Danio rerio apoa1b (Apolipoprotein A-Ib)

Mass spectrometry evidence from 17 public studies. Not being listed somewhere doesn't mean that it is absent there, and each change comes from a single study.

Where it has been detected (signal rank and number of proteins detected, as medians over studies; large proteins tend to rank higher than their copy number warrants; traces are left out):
gastrointestinal tract [#6 of 1700 (1 study)]
atrium [#11 of 5300 (1 study)]
testis [#6 of 1100 (1 study)]
liver [#10 of 3000 (2 studies, 7 to 13)]
heart [#8 of 1200 (1 study)]
heart atrium [#8 of 830 (1 study)]
eye [#12 of 1700 (2 studies)]
ventricle [#21 of 5000 (1 study)]
larval trunk [#26 of 5700 (1 study)]
heart ventricle [#13 of 440 (1 study)]
embryo [#25 of 1000 (2 studies, 19 to 31)]
medulla oblongata [#35 of 580 (1 study)]
tectum and habenula [#80 of 720 (1 study)]
telencephalon [#96 of 700 (1 study)]
larva [#230 of 1300 (1 study)]
gut [#190 of 480 (1 study)]
endothelial cells [#760 of 2000 (1 study)]

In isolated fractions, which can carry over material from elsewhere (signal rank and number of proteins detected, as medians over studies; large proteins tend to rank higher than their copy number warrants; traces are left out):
heart ventricle, half-decellularized extracellular matrix [#95 of 370 (1 study)]

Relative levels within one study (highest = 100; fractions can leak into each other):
fractions of heart ventricle: whole 100, half-decellularized extracellular matrix 10, decellularized extracellular matrix 2

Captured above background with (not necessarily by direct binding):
AHA-labeled (4 mM, 48 h) vs unlabeled control, in BONCAT (DBCO-agarose click) pull-downs from whole zebrafish larvae: 4.4× (n=3)